**Bos taurus CAAX prenyl protease (ZMPSTE24)**

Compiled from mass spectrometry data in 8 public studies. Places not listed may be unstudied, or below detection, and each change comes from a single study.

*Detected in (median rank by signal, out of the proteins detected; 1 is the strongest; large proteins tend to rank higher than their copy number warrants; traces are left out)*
myoblasts | no. 450 of 4800 (1 study)
kidney | no. 1400 of 5200 (1 study)
granulosa cells | no. 1400 of 4100 (1 study)
cumulus cells | no. 1300 of 2100 (1 study)
testis | no. 2100 of 4400 (1 study)
arcuate nucleus | no. 2300 of 4300 (1 study)
rumen epithelium | no. 2000 of 3000 (1 study)
anterior pituitary | no. 2300 of 3800 (1 study)